**PS 40:6**

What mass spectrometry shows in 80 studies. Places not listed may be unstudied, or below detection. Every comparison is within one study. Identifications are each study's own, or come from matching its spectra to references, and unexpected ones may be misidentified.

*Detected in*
- liver (Mus musculus) [11 studies]
- blood plasma (Homo sapiens) [7 studies]
- skeletal muscle (Mus musculus) [4 studies]
- blood plasma (Mus musculus) [4 studies]
- kidney (Mus musculus) [3 studies]
- heart (Mus musculus) [3 studies]
- retina (Mus musculus) [3 studies]
- sciatic nerve (Mus musculus) [3 studies]
- Huh-7 Lok cells (Homo sapiens) [2 studies]
- skeletal muscle (Homo sapiens) [2 studies]
- MIA PaCa-2 cells (Homo sapiens) [2 studies]
- brain (Mus musculus) [2 studies]
- blood serum (Mus musculus) [2 studies]
- cerebral cortex (Mus musculus) [2 studies]
- larva (Danio rerio) [1 study]
- whole body (Haemonchus contortus) [1 study]
- HEK293 cells (Homo sapiens) [1 study]
- white adipose tissue (Homo sapiens) [1 study]
- Huh7 cells (Homo sapiens) [1 study]
- blood serum (Homo sapiens) [1 study]
- GSC 8-11 cells (Homo sapiens) [1 study]
- muscle (Homo sapiens) [1 study]
- liver (Homo sapiens) [1 study]
- BT-549 cells (Homo sapiens) [1 study]
- prostate (Homo sapiens) [1 study]
- hepatocytes (Homo sapiens) [1 study]
- HOG cells (Homo sapiens) [1 study]
- brain organoids (Homo sapiens) [1 study]
- adipose stem cells (Homo sapiens) [1 study]
- HEK293T cells (Homo sapiens) [1 study]
- neutrophils (Homo sapiens) [1 study]
- HCT116 spheroids (Homo sapiens) [1 study]
- HT-29 spheroids (Homo sapiens) [1 study]
- PANC-1 cells (Homo sapiens) [1 study]
- frontal cortex (Homo sapiens) [1 study]
- RCC4 cells (Homo sapiens) [1 study]
- HT-1080 cells (Homo sapiens) [1 study]
- glioblastoma stem cells (Homo sapiens) [1 study]
- brain (Mesocricetus auratus) [1 study]
- C2C12 cells (Mus musculus) [1 study]
- adrenal gland (Mus musculus) [1 study]
- brown adipose tissue (Mus musculus) [1 study]
- ear skin (Mus musculus) [1 study]
- small intestine (Mus musculus) [1 study]
- testis (Mus musculus) [1 study]
- white adipose tissue (Mus musculus) [1 study]
- epididymal white adipose tissue (Mus musculus) [1 study]
- dorsal root ganglion (Mus musculus) [1 study]
- epididymal adipose tissue (Mus musculus) [1 study]
- RAW264.7 cells (Mus musculus) [1 study]
- entorhinal cortex (Mus musculus) [1 study]
- primary visual cortex (Mus musculus) [1 study]
- cortical neurons (Mus musculus) [1 study]
- activated B cells (Mus musculus) [1 study]
- CH12 cells (Mus musculus) [1 study]
- spinal cord (Mus musculus) [1 study]
- inguinal adipose tissue (Mus musculus) [1 study]
- perigonadal adipose tissue (Mus musculus) [1 study]
- bone marrow myeloid cells (Mus musculus) [1 study]
- heart ventricle (Mus musculus) [1 study]
- liver tumor (Mus musculus) [1 study]
- embryonic cerebral cortex (Mus musculus) [1 study]
- CD4+ T cells (Mus musculus) [1 study]
- blood plasma (Rattus norvegicus) [1 study]
- supraspinatus muscle (Rattus norvegicus) [1 study]
- distal colon (Rattus norvegicus) [1 study]
- colon (Rattus norvegicus) [1 study]
- intestinal neoplasm (Rattus norvegicus) [1 study]
- blood serum (Rattus norvegicus) [1 study]
- hippocampus (Rattus norvegicus) [1 study]
- gastrocnemius muscle (Rattus norvegicus) [1 study]
- kidney (Rattus norvegicus) [1 study]
- lung (Rattus norvegicus) [1 study]
- liver (Rattus norvegicus) [1 study]
- adult female worms (Schistosoma mansoni) [1 study]
- cultured cells (Trypanosoma brucei brucei) [1 study]

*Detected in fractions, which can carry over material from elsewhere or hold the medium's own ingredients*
- corpus luteum, lipid droplets (Bos taurus) [1 study]
- skeletal muscle, mitochondria (Homo sapiens) [1 study]
- frontal cortex, extracellular vesicles (Homo sapiens) [1 study]
- RAW264.7 cells, dense microsomes (Mus musculus) [1 study]
- RAW264.7 cells, mitochondria (Mus musculus) [1 study]
- RAW264.7 cells, nucleus (Mus musculus) [1 study]
- RAW264.7 cells, plasma membrane (Mus musculus) [1 study]
- heart, mitochondria (Mus musculus) [1 study]
- skeletal muscle, mitochondria (Mus musculus) [1 study]
- gastrocnemius muscle, mitochondria (Rattus norvegicus) [1 study]
- kidney cortex, mitochondria (Rattus norvegicus) [1 study]

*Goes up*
- blood plasma of healthy adult volunteers | enteral nutrition diet vs omnivore diet, day 5 | 1.6-fold (n=9)
- blood plasma of adult male FVB/NJ mice | streptozotocin-induced diabetes (16 weeks) vs non-diabetic vehicle | 1.5-fold (n=6)
- colon of rats | fish oil vs control | 3.6-fold (n=3)
- colon of rats | fish oil vs no fish oil, both with AOM | 3.2-fold (n=3)
- distal colon of rats | fish oil vs no fish oil, without tumor | 2.8-fold (n=3)
- distal colon of rats | fish oil vs no fish oil, with tumor | 2.3-fold (n=3)
- sciatic nerve of mice | db/db diabetic vs db/m control | 1.6-fold (n=10)

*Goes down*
- blood plasma of healthy adult volunteers | vegan diet vs omnivore diet, day 5 | 1.9-fold (n=9)
- serum of Plp1-iCKO-Myrf mice | Sob-AM2 chow vs control chow in Cre-positive mice, 18 weeks after tamoxifen | 3.2-fold (n=8)
- cerebral cortex of male C57BL/6J mice | aged (112 weeks) vs young (8 weeks) | 1.5-fold (n=5)
- human RKI1 patient-derived glioblastoma stem cells | CMPD1 (25 µM, 14 days) persister cells vs untreated parent cells | 3-fold (n=3)
- human HCT 116 colorectal cancer spheroids | cerulenin (IC50, 48 h) vs control | 4.6-fold (n=5)
- left ventricle heart tissue of mice | infarct region 3 days after ischemia/reperfusion vs sham control | 2.1-fold (n=6)
- left ventricle heart tissue of mice | border region 3 days after ischemia/reperfusion vs sham control | 1.8-fold (n=6)
- liver biopsies from human patients | cirrhosis vs normal liver | 1.6-fold (n=20)